## Sodium-dependent phosphate transport protein 1 (Slc17a1), Rattus norvegicus

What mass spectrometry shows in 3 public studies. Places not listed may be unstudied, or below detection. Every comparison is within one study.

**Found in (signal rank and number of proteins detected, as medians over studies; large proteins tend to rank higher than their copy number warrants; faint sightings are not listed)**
* urine	#1100 of 1900 (1 study)
* kidney	#2700 of 7600 (2 studies, 2600 to 2900)
* kidney tubules	#2600 of 5900 (1 study)
* glomerulus	#3800 of 6200 (1 study)

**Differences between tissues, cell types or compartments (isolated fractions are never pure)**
* Rattus norvegicus | tubules vs glomeruli, after ex vivo perifusion | 2.7-fold higher (n=3)